== Bos taurus SNF8 – Vacuolar-sorting protein SNF8 ==

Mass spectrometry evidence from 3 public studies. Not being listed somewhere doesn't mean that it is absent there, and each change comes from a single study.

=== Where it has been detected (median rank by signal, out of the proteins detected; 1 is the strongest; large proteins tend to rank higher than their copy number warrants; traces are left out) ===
• submandibular gland  no. 1200 of 3100 (1 study)
• kidney  no. 2700 of 5200 (1 study)
• myoblasts  no. 2800 of 4800 (1 study)